emp – Epithelial membrane protein, isoform B in Drosophila melanogaster [Q9W0X0]

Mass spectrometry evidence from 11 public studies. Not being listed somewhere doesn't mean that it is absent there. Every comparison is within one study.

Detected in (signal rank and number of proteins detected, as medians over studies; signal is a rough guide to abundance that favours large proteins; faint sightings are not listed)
- trachea: no. 240 of 700 (1 study)
- testis: no. 1300 of 5700 (1 study)
- female reproductive tract: no. 710 of 1700 (1 study)
- whole body: no. 1200 of 4900 (2 studies, 1000 to 1500)
- head: no. 1400 of 5300 (3 studies, 1300 to 1400)
- larva: no. 2000 of 5100 (2 studies, 1900 to 2100)
- midgut: no. 1400 of 2400 (1 study)
- prepupa: no. 2500 of 6900 (1 study)

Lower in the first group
- salm knockdown vs wild type — indirect flight muscles of adult Drosophila melanogaster — 2.2× (n=2)